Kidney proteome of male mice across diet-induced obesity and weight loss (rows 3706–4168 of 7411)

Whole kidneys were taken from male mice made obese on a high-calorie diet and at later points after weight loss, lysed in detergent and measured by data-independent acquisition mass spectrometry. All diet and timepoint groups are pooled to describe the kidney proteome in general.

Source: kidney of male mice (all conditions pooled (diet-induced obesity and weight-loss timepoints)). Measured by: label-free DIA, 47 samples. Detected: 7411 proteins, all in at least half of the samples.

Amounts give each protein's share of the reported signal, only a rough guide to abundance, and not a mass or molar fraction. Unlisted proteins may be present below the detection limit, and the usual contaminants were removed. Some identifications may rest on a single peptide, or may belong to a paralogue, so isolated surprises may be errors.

Rank	Gene name	Abundance (ppm)
3706	Hmgn3	16
3707	Pik3c2a	16
3708	Stx6	16
3709	Rpa1	16
3710	Dmd	16
3711	Vps18	16
3712	Sirpa	16
3713	Slmap	16
3714	Nsun2	16
3715	Kcnj15	16
3716	Thoc1	16
3717	Nphs1	16
3718	Rbm4	16
3719	Tmem177	16
3720	Mogat1	16
3721	Slc7a9	16
3722	Cul4a	16
3723	Gnl1	16
3724	Upp1	16
3725	Fancg	16
3726	Cdk6	16
3727	Usp2	16
3728	Elp2	16
3729	Cnn2	16
3730	Npas1	16
3731	Pon1	16
3732	Dis3l2	16
3733	Tfb1m	16
3734	Htra1	16
3735	Xpo4	16
3736	Polr2h	16
3737	Podxl	16
3738	Gucy1a1	16
3739	Nenf	16
3740	Emd	16
3741	Prkaa2	16
3742	Dynlt1	16
3743	Slfn5	16
3744	Zpr1	16
3745	Ranbp3	16
3746	Cxadr	16
3747	Mapkapk2	16
3748	Tsc22d1	16
3749	Usp8	16
3750	Smpd1	16
3751	Cmtr1	16
3752	Uros	16
3753	Isca1	16
3754	Arhgef1	16
3755	Psen1	16
3756	Cox7a1	16
3757	Rhob	16
3758	Cftr	16
3759	Psmd10	16
3760	Vars2	16
3761	Ubl3	16
3762	Map1s	16
3763	Surf6	16
3764	Tbl1x	16
3765	Srcin1	16
3766	Mospd2	16
3767	Vps39	16
3768	Rcn3	16
3769	Igfbp6	16
3770	Tbcd	16
3771	Tm2d3	16
3772	Trim47	16
3773	Ncoa7	16
3774	Arr3	16
3775	Naa35	16
3776	Ptpmt1	16
3777	Hip1	16
3778	Gde1	16
3779	Fip1l1	16
3780	Disp2	16
3781	Serpinf1	16
3782	C5	16
3783	Hddc2	16
3784	Slc2a9	16
3785	Bpgm	16
3786	Stk4	16
3787	Pnn	16
3788	Cyba	16
3789	Ubxn6	16
3790	RO60	16
3791	Vps8	16
3792	Akap8	16
3793	Smim8	16
3794	Eipr1	16
3795	Lrrfip2	16
3796	Vcpip1	16
3797	Mtpap	16
3798	Cyp2s1	16
3799	Fkbp11	16
3800	Ctps1	16
3801	Mob2	16
3802	Rai14	16
3803	Lama4	16
3804	Akr1b8	16
3805	Kpna1	16
3806	Ears2	16
3807	Erc1	16
3808	Smurf1	16
3809	Tmem9	16
3810	Eif2b1	15
3811	Rgs3	15
3812	Tmem41b	15
3813	Mgll	15
3814	Mtfr1l	15
3815	Sirt4	15
3816	Tmem185a/Tmem185b	15
3817	Orm1	15
3818	Pik3r1	15
3819	Tbc1d15	15
3820	Pqbp1	15
3821	Fnbp1l	15
3822	Sdhaf1	15
3823	Pxdn	15
3824	Ubac2	15
3825	Akr1c18	15
3826	Pxk	15
3827	Dhdds	15
3828	P01796	15
3829	Stxbp6	15
3830	Ngly1	15
3831	Fam20b	15
3832	F9	15
3833	H2-Aa	15
3834	Prkcz	15
3835	Hypk	15
3836	Slk	15
3837	Prkca	15
3838	Psmg1	15
3839	Nxf1	15
3840	Cldn10	15
3841	Psip1	15
3842	Hspbp1	15
3843	Rab3b	15
3844	Kbtbd11	15
3845	Yif1b	15
3846	Hsf1	15
3847	Brcc3	15
3848	Prpf4	15
3849	P01634	15
3850	Rabl6	15
3851	Smarca1	15
3852	Gpat3	15
3853	Rbx1	15
3854	Mtif3	15
3855	Lxn	15
3856	Swap70	15
3857	Mrc2	15
3858	Gys1	15
3859	Akap12	15
3860	Slc1a5	15
3861	Tcerg1	15
3862	Rab13	15
3863	Gripap1	15
3864	Mb	15
3865	Nmral1	15
3866	Larp4b	15
3867	Clip2	15
3868	Psmf1	15
3869	Nup214	15
3870	Rabgap1	15
3871	Rnf181	15
3872	Pdlim2	15
3873	Serpina3n	15
3874	Hemk2	15
3875	Atm	15
3876	Memo1	15
3877	Golga5	15
3878	Pak4	15
3879	Sgpp1	15
3880	Pdcl3	15
3881	Sumf2	15
3882	Ppp4r2	15
3883	Clec3b	15
3884	Bin1	15
3885	Sun2	15
3886	Tmem41a	15
3887	Nudt16l1	15
3888	Fbxl15	15
3889	Glrx2	15
3890	Pias2	15
3891	Acsl3	15
3892	Vps13a	15
3893	Marcksl1	15
3894	Bloc1s1	15
3895	Ptprd	15
3896	Chmp5	15
3897	Sf3b4	15
3898	Prrc2c	15
3899	Scaf4	15
3900	Paqr9	15
3901	Nectin2	15
3902	Inpp1	15
3903	Bst2	15
3904	Fastkd2	15
3905	Dnajb1	15
3906	Hsd17b2	15
3907	Tprg1l	15
3908	Ubiad1	15
3909	Sart1	14
3910	Psmb10	14
3911	Mvk	14
3912	Cgn	14
3913	Ttc1	14
3914	Pptc7	14
3915	Kynu	14
3916	Dnajb4	14
3917	Fnta	14
3918	Fuca2	14
3919	Antkmt	14
3920	Chid1	14
3921	Nup37	14
3922	Txnip	14
3923	Chchd7	14
3924	Dhx36	14
3925	Stam2	14
3926	Chtop	14
3927	Ociad2	14
3928	Slc25a25	14
3929	Rab3gap2	14
3930	Alg10b	14
3931	Spint1	14
3932	Hspa14	14
3933	Pi4k2a	14
3934	Tor1aip2	14
3935	Apoc3	14
3936	Colgalt1	14
3937	Rbmxl1	14
3938	Rap2c	14
3939	Pigu	14
3940	Ndufaf6	14
3941	Tprkb	14
3942	Avl9	14
3943	St14	14
3944	Sorl1	14
3945	Rcn2	14
3946	Ryr3	14
3947	Pelo	14
3948	Ogfr	14
3949	Alg11	14
3950	Syngr1	14
3951	Nkpd1	14
3952	Fundc1	14
3953	Septin6	14
3954	Sestd1	14
3955	Hectd1	14
3956	Paox	14
3957	Ifi211	14
3958	Map3k1	14
3959	Dcaf11	14
3960	Asrgl1	14
3961	Tle4	14
3962	Fsip2	14
3963	Mocos	14
3964	Phykpl	14
3965	Sik3	14
3966	Chkb	14
3967	Rap1gap	14
3968	Wars2	14
3969	Ggt5	14
3970	Fitm2	14
3971	Thoc7	14
3972	Ttc7a	14
3973	Rflnb	14
3974	Wdr37	14
3975	Grtp1	14
3976	Kdelr1	14
3977	Golga7	14
3978	Slc25a23	14
3979	Ppp1r9b	14
3980	Limd1	14
3981	Tspan4	14
3982	Cybc1	14
3983	Prp4k	14
3984	Dhx30	14
3985	Fetub	14
3986	Smap	14
3987	Timm21	14
3988	Trip10	14
3989	Dis3	14
3990	Kdm1a	14
3991	Vti1a	14
3992	Coq10b	14
3993	Gtf2a2	14
3994	Trappc9	14
3995	Usp54	14
3996	Lrrfip1	14
3997	Ctsf	14
3998	Pkd2	14
3999	Rdh11	14
4000	Tes	14
4001	Gsdme	14
4002	Brd2	14
4003	Get4	14
4004	Kpna3	14
4005	Polr2a	14
4006	Clcn3	14
4007	Map7	14
4008	Selenbp2	14
4009	Limch1	14
4010	Cpn1	14
4011	Imp4	14
4012	Fut9	14
4013	Bud31	14
4014	Cpsf2	14
4015	Wdr81	14
4016	Klhl9	14
4017	Nemf	14
4018	Chmp6	14
4019	Vps50	14
4020	Bnip3l	14
4021	Mea1	14
4022	Ankrd17	14
4023	Pip5k1c	14
4024	Pik3r4	14
4025	Ralgapb	14
4026	Hnf1a	14
4027	Cux1	14
4028	Gatad2a	13
4029	Washc2	13
4030	Mars2	13
4031	Rapgef3	13
4032	Mcrip2	13
4033	Ipo4	13
4034	Tubg1	13
4035	Slc51a	13
4036	Fhip2a	13
4037	Pigr	13
4038	Hdac2	13
4039	Col5a1	13
4040	Cox19	13
4041	Cdcp1	13
4042	Q9CYI0	13
4043	Rigi	13
4044	Diaph2	13
4045	Vps33a	13
4046	Sfn	13
4047	Afm	13
4048	Snx29	13
4049	Fblim1	13
4050	Agfg2	13
4051	Bpifa2	13
4052	Trmt5	13
4053	Entr1	13
4054	Mocs1	13
4055	Ap4e1	13
4056	Uqcc5	13
4057	Strip1	13
4058	Tbc1d22a	13
4059	Gimap1	13
4060	Slc25a24	13
4061	Stk38l	13
4062	Emcn	13
4063	Natd1	13
4064	Frmd8	13
4065	Hax1	13
4066	P4ha1	13
4067	Stub1	13
4068	Crls1	13
4069	Cnnm2	13
4070	Mmgt1	13
4071	Fuom	13
4072	Atp11c	13
4073	Sncg	13
4074	Chmp1b2	13
4075	Zw10	13
4076	Mrps18b	13
4077	Pde8a	13
4078	Cdkn2aip	13
4079	Ganc	13
4080	Pank4	13
4081	Nmi	13
4082	Tesc	13
4083	Grwd1	13
4084	Rbm12	13
4085	Clip1	13
4086	Tlcd1	13
4087	Spta1	13
4088	Ano10	13
4089	Dhcr7	13
4090	Nploc4	13
4091	Rab25	13
4092	Camsap3	13
4093	Ripk1	13
4094	Mrpl48	13
4095	Nelfe	13
4096	Tbc1d8b	13
4097	Ncbp2	13
4098	Amfr	13
4099	Cfi	13
4100	Scyl1	13
4101	Thoc6	13
4102	Gjb2	13
4103	Saraf	13
4104	Gga2	13
4105	Pex26	13
4106	Enoph1	13
4107	Brox	13
4108	Rpap3	13
4109	Nup62	13
4110	Rab24	13
4111	Snx14	13
4112	Ifit3	13
4113	Dnaja4	13
4114	Nelfb	13
4115	Hexim1	13
4116	Pum2	13
4117	Polr3f	13
4118	Stx5	13
4119	Aldh1b1	13
4120	Pip4p1	13
4121	Pcbp3	13
4122	Fkbp9	13
4123	Myo3b	13
4124	Slc25a44	13
4125	Pnkp	13
4126	Alcam	13
4127	Drg1	13
4128	Specc1	13
4129	Dnttip2	13
4130	Tmem82	13
4131	Slc29a3	13
4132	Pggt1b	13
4133	C1galt1	13
4134	Ice1	13
4135	Pon2	13
4136	Esam	13
4137	Ik	13
4138	Pds5a	13
4139	Rnf14	13
4140	Mrpl33	13
4141	Sh3glb2	13
4142	Ftcd	13
4143	Uevld	13
4144	Ccser2	13
4145	Rab12	13
4146	Bak1	13
4147	Ubqln4	13
4148	Supt6h	13
4149	Ecm1	13
4150	Stim1	13
4151	P04940	13
4152	Slc35b1	13
4153	Psmg2	13
4154	Tmx3	13
4155	Cstf1	13
4156	Cdc42ep1	13
4157	Gdpgp1	13
4158	Ccdc124	13
4159	Sdsl	12
4160	Eif4e2	12
4161	Ankib1	12
4162	Lcn2	12
4163	S100a4	12
4164	Tmem143	12
4165	Mrpl35	12
4166	Degs1	12
4167	Xpot	12
4168	Srpk1	12